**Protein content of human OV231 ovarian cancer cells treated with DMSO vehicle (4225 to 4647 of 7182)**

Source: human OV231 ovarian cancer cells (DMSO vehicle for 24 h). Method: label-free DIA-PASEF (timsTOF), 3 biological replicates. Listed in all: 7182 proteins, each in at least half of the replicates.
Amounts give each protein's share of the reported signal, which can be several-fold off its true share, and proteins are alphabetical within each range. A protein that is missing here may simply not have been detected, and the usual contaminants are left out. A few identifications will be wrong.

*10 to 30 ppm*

| Gene name | Name |
| --- | --- |
| ABAT | 4-aminobutyrate aminotransferase, mitochondrial |
| ABCG2 | Broad substrate specificity ATP-binding cassette transporter ABCG2 |
| ABHD14B | Putative protein-lysine deacylase ABHD14B |
| ACOT1 | Acyl-coenzyme A thioesterase 1 |
| ACSS1 | Acetyl-coenzyme A synthetase 2-like, mitochondrial |
| ACTN2 | Alpha-actinin-2 |
| ACTR6 | Actin-related protein 6 |
| ACYP1 | Acylphosphatase-1 |
| ADCY6 | Adenylate cyclase type 6 |
| AFG1L | AFG1-like ATPase |
| AGPAT1 | 1-acyl-sn-glycerol-3-phosphate acyltransferase alpha |
| AGPAT4 | 1-acyl-sn-glycerol-3-phosphate acyltransferase delta |
| AGTRAP | Type-1 angiotensin II receptor-associated protein |
| AK6 | Adenylate kinase isoenzyme 6 |
| ALG13 | UDP-N-acetylglucosamine transferase subunit ALG13 |
| ANAPC1 | Anaphase-promoting complex subunit 1 |
| ANKRD28 | Serine/threonine-protein phosphatase 6 regulatory ankyrin repeat subunit A |
| ANKRD52 | Serine/threonine-protein phosphatase 6 regulatory ankyrin repeat subunit C |
| ANKZF1 | tRNA endonuclease ANKZF1 |
| ANLN | Anillin |
| ARFGEF2 | Brefeldin A-inhibited guanine nucleotide-exchange protein 2 |
| ARFIP2 | Arfaptin-2 |
| ARHGAP11A | Rho GTPase-activating protein 11A |
| ARL6IP4 | ADP-ribosylation factor-like protein 6-interacting protein 4 |
| ARPC5L | Actin-related protein 2/3 complex subunit 5-like protein |
| ARRB2 | Beta-arrestin-2 |
| ARV1 | Protein ARV1 |
| ASAH1 | Acid ceramidase |
| ASS1 | Argininosuccinate synthase |
| ATAD2B | ATPase family AAA domain-containing protein 2B |
| ATG16L1 | Autophagy-related protein 16-1 |
| ATG3 | Ubiquitin-like-conjugating enzyme ATG3 |
| ATXN7L3 | Ataxin-7-like protein 3 |
| BAZ2B | Bromodomain adjacent to zinc finger domain protein 2B |
| BBX | HMG box transcription factor BBX |
| BCKDHB | 2-oxoisovalerate dehydrogenase subunit beta, mitochondrial |
| BCOR | BCL-6 corepressor |
| BIN1 | Myc box-dependent-interacting protein 1 |
| BLOC1S2 | Biogenesis of lysosome-related organelles complex 1 subunit 2 |
| BOD1 | Biorientation of chromosomes in cell division protein 1 |
| BOD1L1 | Biorientation of chromosomes in cell division protein 1-like 1 |
| BOLA3 | BolA-like protein 3 |
| BORCS6 | BLOC-1-related complex subunit 6 |
| BRAT1 | Integrator complex assembly factor BRAT1 |
| BRD9 | Bromodomain-containing protein 9 |
| BROX | BRO1 domain-containing protein BROX |
| BSDC1 | BSD domain-containing protein 1 |
| BTF3L4 | Transcription factor BTF3 homolog 4 |
| BUD23 | 18S rRNA (guanine-N(7))-methyltransferase |
| C18orf21 | UPF0711 protein C18orf21 |
| C9orf85 | Uncharacterized protein C9orf85 |
| CAAP1 | Caspase activity and apoptosis inhibitor 1 |
| CAPN6 | Calpain-6 |
| CAVIN1 | Caveolae-associated protein 1 |
| CCDC22 | Coiled-coil domain-containing protein 22 |
| CCDC50 | Coiled-coil domain-containing protein 50 |
| CCDC6 | Coiled-coil domain-containing protein 6 |
| CCDC93 | Coiled-coil domain-containing protein 93 |
| CCDC9B | Coiled-coil domain-containing protein 9B |
| CDC16 | Cell division cycle protein 16 homolog |
| CDC42BPB | Serine/threonine-protein kinase MRCK beta |
| CDCA7L | Cell division cycle-associated 7-like protein |
| CDR2L | Cerebellar degeneration-related protein 2-like |
| CDYL | Chromodomain Y-like protein |
| CENPE | Centromere-associated protein E |
| CENPK | Centromere protein K |
| CENPO | Centromere protein O |
| CHCHD4 | Mitochondrial intermembrane space import and assembly protein 40 |
| CHD7 | Chromodomain-helicase-DNA-binding protein 7 |
| CHD8 | Chromodomain-helicase-DNA-binding protein 8 |
| CHMP1A | Charged multivesicular body protein 1a |
| CHMP3 | Charged multivesicular body protein 3 |
| CHMP5 | Charged multivesicular body protein 5 |
| CIZ1 | Cip1-interacting zinc finger protein |
| CLCN5 | H(+)/Cl(-) exchange transporter 5 |
| CLIC4 | Chloride intracellular channel protein 4 |
| CMTR1 | Cap-specific mRNA (nucleoside-2'-O-)-methyltransferase 1 |
| COG1 | Conserved oligomeric Golgi complex subunit 1 |
| COL12A1 | Collagen alpha-1(XII) chain |
| COMMD4 | COMM domain-containing protein 4 |
| COPG2 | Coatomer subunit gamma-2 |
| COPS8 | COP9 signalosome complex subunit 8 |
| COQ8A | Atypical kinase COQ8A, mitochondrial |
| CPT1C | Palmitoyl thioesterase CPT1C |
| CYB561D2 | Transmembrane reductase CYB561D2 |
| CYB5D2 | Neuferricin |
| CYBRD1 | Plasma membrane ascorbate-dependent reductase CYBRD1 |
| CYP4V2 | Cytochrome P450 4V2 |
| CYSTM1 | Cysteine-rich and transmembrane domain-containing protein 1 |
| CZIB | CXXC motif containing zinc binding protein |
| DCTD | Deoxycytidylate deaminase |
| DCTN3 | Dynactin subunit 3 |
| DDAH2 | Putative hydrolase DDAH2 |
| DDB2 | DNA damage-binding protein 2 |
| DENND10 | DENN domain-containing protein 10 |
| DENND4C | DENN domain-containing protein 4C |
| DESI2 | Deubiquitinase DESI2 |
| DGCR8 | Microprocessor complex subunit DGCR8 |
| DGUOK | Deoxyguanosine kinase, mitochondrial |
| DHRS11 | Dehydrogenase/reductase SDR family member 11 |
| DICER1 | Endoribonuclease Dicer |
| DIPK1A | Divergent protein kinase domain 1A |
| DLGAP5 | Disks large-associated protein 5 |
| DMAC2 | Distal membrane-arm assembly complex protein 2 |
| DNAJB2 | DnaJ homolog subfamily B member 2 |
| DNAJC30 | DnaJ homolog subfamily C member 30, mitochondrial |
| DNMT3A | DNA (cytosine-5)-methyltransferase 3A |
| DUSP3 | Dual specificity protein phosphatase 3 |
| DYNLT1 | Dynein light chain Tctex-type 1 |
| ECPAS | Proteasome adapter and scaffold protein ECM29 |
| EFCAB14 | EF-hand calcium-binding domain-containing protein 14 |
| EIF2AK4 | eIF-2-alpha kinase GCN2 |
| EIF2B2 | Translation initiation factor eIF2B subunit beta |
| EIF4A2 | Eukaryotic initiation factor 4A-II |
| EIF4E2 | Eukaryotic translation initiation factor 4E type 2 |
| EIPR1 | EARP and GARP complex-interacting protein 1 |
| ENOPH1 | Enolase-phosphatase E1 |
| EPB41 | Protein 4.1 |
| EPS15L1 | Epidermal growth factor receptor substrate 15-like 1 |
| ERCC6L | DNA excision repair protein ERCC-6-like |
| EXOC2 | Exocyst complex component 2 |
| EXT2 | Exostosin-2 |
| FAM91A1 | Protein FAM91A1 |
| FAS | Tumor necrosis factor receptor superfamily member 6 |
| FBLN1 | Fibulin-1 |
| FEM1B | Protein fem-1 homolog B |
| FGF2 | Fibroblast growth factor 2 |
| FHL2 | Four and a half LIM domains protein 2 |
| FLNC | Filamin-C |
| FNTA | Protein farnesyltransferase/geranylgeranyltransferase type-1 subunit alpha |
| FOXK2 | Forkhead box protein K2 |
| FTSJ1 | tRNA (cytidine(32)/guanosine(34)-2'-O)-methyltransferase |
| FUT11 | GDP-fucose protein O-fucosyltransferase 4 |
| GABARAP | Gamma-aminobutyric acid receptor-associated protein |
| GCHFR | GTP cyclohydrolase 1 feedback regulatory protein |
| GEMIN6 | Gem-associated protein 6 |
| GET4 | Golgi to ER traffic protein 4 homolog |
| GGCT | Gamma-glutamylcyclotransferase |
| GINS4 | DNA replication complex GINS protein SLD5 |
| GLT8D1 | Glycosyltransferase 8 domain-containing protein 1 |
| GLTP | Glycolipid transfer protein |
| GM2A | Ganglioside GM2 activator |
| GMPPB | Mannose-1-phosphate guanylyltransferase catalytic subunit beta |
| GNE | Bifunctional UDP-N-acetylglucosamine 2-epimerase/N-acetylmannosamine kinase |
| GNPTAB | N-acetylglucosamine-1-phosphotransferase subunits alpha/beta |
| GOLPH3L | Golgi phosphoprotein 3-like |
| GPATCH8 | G patch domain-containing protein 8 |
| GPX7 | Glutathione peroxidase 7 |
| GRK2 | Beta-adrenergic receptor kinase 1 |
| GSS | Glutathione synthetase |
| GSTT1 | Glutathione S-transferase theta-1 |
| GTF2F1 | General transcription factor IIF subunit 1 |
| GTF2F2 | General transcription factor IIF subunit 2 |
| GTF2H1 | General transcription factor IIH subunit 1 |
| GTF3C3 | General transcription factor 3C polypeptide 3 |
| GYG1 | Glycogenin-1 |
| H1-3 | Histone H1.3 |
| HACD1 | Very-long-chain (3R)-3-hydroxyacyl-CoA dehydratase 1 |
| HBS1L | HBS1-like protein |
| HEATR3 | HEAT repeat-containing protein 3 |
| HERPUD2 | Homocysteine-responsive endoplasmic reticulum-resident ubiquitin-like domain member 2 protein |
| HGSNAT | Heparan-alpha-glucosaminide N-acetyltransferase |
| HIP1R | Huntingtin-interacting protein 1-related protein |
| HLA-G | HLA class I histocompatibility antigen, alpha chain G |
| HMGCR | 3-hydroxy-3-methylglutaryl-coenzyme A reductase |
| HMGCS1 | Hydroxymethylglutaryl-CoA synthase, cytoplasmic |
| HMGXB4 | HMG domain-containing protein 4 |
| HSCB | Iron-sulfur cluster co-chaperone protein HscB |
| HSPG2 | Basement membrane-specific heparan sulfate proteoglycan core protein |
| ICE2 | Little elongation complex subunit 2 |
| IFT25 | Intraflagellar transport protein 25 homolog |
| INO80E | INO80 complex subunit E |
| INPP5A | Inositol polyphosphate-5-phosphatase A |
| INTS14 | Integrator complex subunit 14 |
| INTS8 | Integrator complex subunit 8 |
| IPO8 | Importin-8 |
| IQGAP3 | Ras GTPase-activating-like protein IQGAP3 |
| IRF2BP2 | Interferon regulatory factor 2-binding protein 2 |
| ISCA2 | Iron-sulfur cluster assembly 2 homolog, mitochondrial |
| ITGA3 | Integrin alpha-3 |
| ITGA6 | Integrin alpha-6 |
| ITPRID2 | Protein ITPRID2 |
| ITSN2 | Intersectin-2 |
| JADE3 | Protein Jade-3 |
| JAK1 | Tyrosine-protein kinase JAK1 |
| JAK2 | Tyrosine-protein kinase JAK2 |
| JMJD6 | Bifunctional arginine demethylase and lysyl-hydroxylase JMJD6 |
| KBTBD4 | Kelch repeat and BTB domain-containing protein 4 |
| KDM5A | Lysine-specific demethylase 5A |
| KEAP1 | Kelch-like ECH-associated protein 1 |
| KHDRBS3 | KH domain-containing, RNA-binding, signal transduction-associated protein 3 |
| KIF14 | Kinesin-like protein KIF14 |
| KIF20B | Kinesin-like protein KIF20B |
| KIF21A | Kinesin-like protein KIF21A |
| KIFBP | KIF-binding protein |
| KTI12 | Protein KTI12 homolog |
| LCMT1 | Leucine carboxyl methyltransferase 1 |
| LRIF1 | Ligand-dependent nuclear receptor-interacting factor 1 |
| LRRC8C | Volume-regulated anion channel subunit LRRC8C |
| LRRC8D | Volume-regulated anion channel subunit LRRC8D |
| LRRFIP2 | Leucine-rich repeat flightless-interacting protein 2 |
| MAGED2 | Melanoma-associated antigen D2 |
| MAP7 | Ensconsin |
| MAPKAPK2 | MAP kinase-activated protein kinase 2 |
| MAPKAPK3 | MAP kinase-activated protein kinase 3 |
| MARCKS | Myristoylated alanine-rich C-kinase substrate |
| MCEE | Methylmalonyl-CoA epimerase, mitochondrial |
| MCFD2 | Multiple coagulation factor deficiency protein 2 |
| MECR | Enoyl-[acyl-carrier-protein] reductase, mitochondrial |
| MED11 | Mediator of RNA polymerase II transcription subunit 11 |
| MED14 | Mediator of RNA polymerase II transcription subunit 14 |
| MED22 | Mediator of RNA polymerase II transcription subunit 22 |
| MED27 | Mediator of RNA polymerase II transcription subunit 27 |
| MED31 | Mediator of RNA polymerase II transcription subunit 31 |
| MED9 | Mediator of RNA polymerase II transcription subunit 9 |
| MELK | Maternal embryonic leucine zipper kinase |
| MEMO1 | Protein MEMO1 |
| METAP1D | Methionine aminopeptidase 1D, mitochondrial |
| METTL16 | RNA N(6)-adenosine-methyltransferase METTL16 |
| METTL3 | N(6)-adenosine-methyltransferase catalytic subunit METTL3 |
| MGAT5 | Alpha-1,6-mannosylglycoprotein 6-beta-N-acetylglucosaminyltransferase A |
| MICAL3 | [F-actin]-monooxygenase MICAL3 |
| MID1 | E3 ubiquitin-protein ligase Midline-1 |
| MIEF1 | Mitochondrial dynamics protein MIEF1 |
| MLLT1 | Protein ENL |
| MNT | Max-binding protein MNT |
| MORF4L2 | Mortality factor 4-like protein 2 |
| MPV17L2 | Mpv17-like protein 2 |
| MSI2 | RNA-binding protein Musashi homolog 2 |
| MSRA | Mitochondrial peptide methionine sulfoxide reductase |
| MTHFSD | Methenyltetrahydrofolate synthase domain-containing protein |
| MTMR1 | Phosphatidylinositol-3-phosphate phosphatase MTMR1 |
| MTR | Methionine synthase |
| MTRF1L | Peptide chain release factor 1-like, mitochondrial |
| MVP | Major vault protein |
| N4BP2 | NEDD4-binding protein 2 |
| NAF1 | H/ACA ribonucleoprotein complex non-core subunit NAF1 |
| NCOR1 | Nuclear receptor corepressor 1 |
| NDUFC1 | NADH dehydrogenase [ubiquinone] 1 subunit C1, mitochondrial |
| NECTIN1 | Nectin-1 |
| NELFCD | Negative elongation factor C/D |
| NEO1 | Neogenin |
| NES | Nestin |
| NHSL3 | NHS-like protein 3 |
| NIBAN2 | Protein Niban 2 |
| NKAP | NF-kappa-B-activating protein |
| NRAP | Nebulin-related-anchoring protein |
| NRDE2 | Nuclear exosome regulator NRDE2 |
| NRF1 | Nuclear respiratory factor 1 |
| NUDT1 | Oxidized purine nucleoside triphosphate hydrolase |
| NUF2 | Kinetochore protein Nuf2 |
| NUFIP1 | FMR1-interacting protein NUFIP1 |
| NUMB | Protein numb homolog |
| OAS3 | 2'-5'-oligoadenylate synthase 3 |
| OBSL1 | Obscurin-like protein 1 |
| OCRL | Inositol polyphosphate 5-phosphatase OCRL |
| OGA | Protein O-GlcNAcase |
| OGFOD1 | Prolyl 3-hydroxylase OGFOD1 |
| OIP5 | Protein Mis18-beta |
| OTUD4 | OTU domain-containing protein 4 |
| OTUD6B | Deubiquitinase OTUD6B |
| PACSIN2 | Protein kinase C and casein kinase substrate in neurons protein 2 |
| PAFAH2 | Platelet-activating factor acetylhydrolase 2, cytoplasmic |
| PAM | Peptidyl-glycine alpha-amidating monooxygenase |
| PARD3 | Partitioning defective 3 homolog |
| PARS2 | Probable proline--tRNA ligase, mitochondrial |
| PCF11 | Pre-mRNA cleavage complex 2 protein Pcf11 |
| PDK3 | [Pyruvate dehydrogenase (acetyl-transferring)] kinase isozyme 3, mitochondrial |
| PDLIM5 | PDZ and LIM domain protein 5 |
| PDZD8 | PDZ domain-containing protein 8 |
| PEPD | Xaa-Pro dipeptidase |
| PFDN1 | Prefoldin subunit 1 |
| PFDN4 | Prefoldin subunit 4 |
| PFKL | ATP-dependent 6-phosphofructokinase, liver type |
| PGM3 | Phosphoacetylglucosamine mutase |
| PGP | Glycerol-3-phosphate phosphatase |
| PGS1 | CDP-diacylglycerol--glycerol-3-phosphate 3-phosphatidyltransferase, mitochondrial |
| PHACTR4 | Phosphatase and actin regulator 4 |
| PHKG2 | Phosphorylase b kinase gamma catalytic chain, liver/testis isoform |
| PIAS4 | E3 SUMO-protein ligase PIAS4 |
| PIEZO2 | Piezo-type mechanosensitive ion channel component 2 |
| PITHD1 | PITH domain-containing protein 1 |
| PLEKHF1 | Pleckstrin homology domain-containing family F member 1 |
| PLEKHG3 | Pleckstrin homology domain-containing family G member 3 |
| PLEKHH3 | Pleckstrin homology domain-containing family H member 3 |
| PLEKHO2 | Pleckstrin homology domain-containing family O member 2 |
| PNMA1 | Paraneoplastic antigen Ma1 |
| PNPLA8 | Calcium-independent phospholipase A2-gamma |
| PNPO | Pyridoxine-5'-phosphate oxidase |
| POLA2 | DNA polymerase alpha subunit B |
| POLE3 | DNA polymerase epsilon subunit 3 |
| POLR2D | DNA-directed RNA polymerase II subunit RPB4 |
| POLR2G | DNA-directed RNA polymerase II subunit RPB7 |
| POLR2L | DNA-directed RNA polymerases I, II, and III subunit RPABC5 |
| POLR3A | DNA-directed RNA polymerase III subunit RPC1 |
| POMGNT2 | Protein O-linked-mannose beta-1,4-N-acetylglucosaminyltransferase 2 |
| POMT1 | Protein O-mannosyl-transferase 1 |
| POU2F1 | POU domain, class 2, transcription factor 1 |
| PPAT | Amidophosphoribosyltransferase |
| PPFIBP1 | Liprin-beta-1 |
| PPP1R11 | E3 ubiquitin-protein ligase PPP1R11 |
| PPP2R5E | Serine/threonine-protein phosphatase 2A 56 kDa regulatory subunit epsilon isoform |
| PRDM2 | PR domain zinc finger protein 2 |
| PRPF18 | Pre-mRNA-splicing factor 18 |
| PRR11 | Proline-rich protein 11 |
| PSMB8 | Proteasome subunit beta type-8 |
| PSMD10 | 26S proteasome non-ATPase regulatory subunit 10 |
| PSMF1 | Proteasome inhibitor PI31 subunit |
| PSMG2 | Proteasome assembly chaperone 2 |
| PTP4A2 | Protein tyrosine phosphatase type IVA 2 |
| PTPRA | Receptor-type tyrosine-protein phosphatase alpha |
| PTPRF | Receptor-type tyrosine-protein phosphatase F |
| PTPRJ | Receptor-type tyrosine-protein phosphatase eta |
| PUSL1 | tRNA pseudouridine synthase-like 1 |
| PYCR3 | Pyrroline-5-carboxylate reductase 3 |
| QDPR | Dihydropteridine reductase |
| RAB42 | Ras-related protein Rab-42 |
| RCOR3 | REST corepressor 3 |
| RELA | Transcription factor p65 |
| RETREG2 | Reticulophagy regulator 2 |
| REXO2 | Oligoribonuclease, mitochondrial |
| RFC1 | Replication factor C subunit 1 |
| RHOF | Rho-related GTP-binding protein RhoF |
| RIC1 | Guanine nucleotide exchange factor subunit RIC1 |
| RICTOR | Rapamycin-insensitive companion of mTOR |
| RIN1 | Ras and Rab interactor 1 |
| RMC1 | Regulator of MON1-CCZ1 complex |
| RNF114 | E3 ubiquitin-protein ligase RNF114 |
| RP9 | Retinitis pigmentosa 9 protein |
| RPS6KA3 | Ribosomal protein S6 kinase alpha-3 |
| RSBN1L | Lysine-specific demethylase RSBN1L |
| SACS | Sacsin |
| SBF1 | Myotubularin-related protein 5 |
| SCYL2 | SCY1-like protein 2 |
| SCYL3 | Protein-associating with the carboxyl-terminal domain of ezrin |
| SEC24D | Protein transport protein Sec24D |
| SELENOS | Selenoprotein S |
| SEMA3C | Semaphorin-3C |
| SERPINB9 | Serpin B9 |
| SETD2 | Histone-lysine N-methyltransferase SETD2 |
| SETD3 | Actin-histidine N-methyltransferase |
| SH3BGRL | Adapter SH3BGRL |
| SH3GL1 | Endophilin-A2 |
| SHC1 | SHC-transforming protein 1 |
| SLC25A16 | Solute carrier family 25 member 16 |
| SLC25A25 | Mitochondrial adenyl nucleotide antiporter SLC25A25 |
| SLC33A1 | Acetyl-coenzyme A transporter 1 |
| SLC35A1 | CMP-sialic acid transporter |
| SLC38A10 | Solute carrier family 38 member 10 |
| SLC39A1 | Zinc transporter ZIP1 |
| SLC41A3 | Solute carrier family 41 member 3 |
| SLC67A1 | Solute carrier family 67 member A1 |
| SNX5 | Sorting nexin-5 |
| SOS1 | Son of sevenless homolog 1 |
| SPATS2L | SPATS2-like protein |
| SPECC1L | Cytospin-A |
| SPINT1 | Kunitz-type protease inhibitor 1 |
| SPRY2 | Protein sprouty homolog 2 |
| SPTY2D1 | Protein SPT2 homolog |
| SRC | Proto-oncogene tyrosine-protein kinase Src |
| SRPK2 | SRSF protein kinase 2 |
| STAMBPL1 | AMSH-like protease |
| STK3 | Serine/threonine-protein kinase 3 |
| STRIP1 | Striatin-interacting protein 1 |
| SUDS3 | Sin3 histone deacetylase corepressor complex component SDS3 |
| SVIL | Supervillin |
| SYNJ2 | Synaptojanin-2 |
| TACC1 | Transforming acidic coiled-coil-containing protein 1 |
| TAF1B | TATA box-binding protein-associated factor RNA polymerase I subunit B |
| TBC1D15 | TBC1 domain family member 15 |
| TCTN3 | Tectonic-3 |
| TENT5A | Terminal nucleotidyltransferase 5A |
| TGS1 | Trimethylguanosine synthase |
| TJP2 | Tight junction protein 2 |
| TJP3 | Tight junction protein ZO-3 |
| TLK2 | Serine/threonine-protein kinase tousled-like 2 |
| TMCO3 | Transmembrane and coiled-coil domain-containing protein 3 |
| TMEM14C | Transmembrane protein 14C |
| TMEM245 | Transmembrane protein 245 |
| TMEM9 | Proton-transporting V-type ATPase complex assembly regulator TMEM9 |
| TNPO2 | Transportin-2 |
| TPP2 | Tripeptidyl-peptidase 2 |
| TRIM32 | E3 ubiquitin-protein ligase TRIM32 |
| TRIP4 | Activating signal cointegrator 1 |
| TRMT1 | tRNA (guanine(26)-N(2))-dimethyltransferase |
| TRMT2A | tRNA (uracil-5-)-methyltransferase homolog A |
| TRPM4 | Transient receptor potential cation channel subfamily M member 4 |
| TSPAN14 | Tetraspanin-14 |
| TSSC4 | U5 small nuclear ribonucleoprotein TSSC4 |
| TUT4 | Terminal uridylyltransferase 4 |
| UACA | Uveal autoantigen with coiled-coil domains and ankyrin repeats |
| UBE2H | Ubiquitin-conjugating enzyme E2 H |
| UBE2V1 | Ubiquitin-conjugating enzyme E2 variant 1 |
| UBQLN2 | Ubiquilin-2 |
| UBR7 | Putative E3 ubiquitin-protein ligase UBR7 |
| UFM1 | Ubiquitin-fold modifier 1 |
| USP11 | Ubiquitin carboxyl-terminal hydrolase 11 |
| USP16 | Ubiquitin carboxyl-terminal hydrolase 16 |
| USP47 | Ubiquitin carboxyl-terminal hydrolase 47 |
| USP54 | Ubiquitin carboxyl-terminal hydrolase 54 |
| VPS18 | Vacuolar protein sorting-associated protein 18 homolog |
| VPS25 | Vacuolar protein-sorting-associated protein 25 |
| VPS4B | Vacuolar protein sorting-associated protein 4B |
| WDCP | WD repeat and coiled-coil-containing protein |
| WDR11 | WD repeat-containing protein 11 |
| WDR41 | WD repeat-containing protein 41 |
| XPNPEP3 | Xaa-Pro aminopeptidase 3 |
| XYLB | Xylulose kinase |
| YIF1B | Protein YIF1B |
| YRDC | Threonylcarbamoyl-AMP synthase |
| ZC3H4 | Zinc finger CCCH domain-containing protein 4 |
| ZC3HC1 | Zinc finger C3HC-type protein 1 |
| ZFYVE27 | Protrudin |
| ZGPAT | Zinc finger CCCH-type with G patch domain-containing protein |
| ZNF121 | Zinc finger protein 121 |
| ZNF184 | Zinc finger protein 184 |
| ZNF185 | Zinc finger protein 185 |
| ZNF24 | Zinc finger protein 24 |
| ZNF385A | Zinc finger protein 385A |
| ZNF598 | E3 ubiquitin-protein ligase ZNF598 |
| ZNF830 | Zinc finger protein 830 |
| ZNHIT2 | Zinc finger HIT domain-containing protein 2 |
| ZPR1 | Zinc finger protein ZPR1 |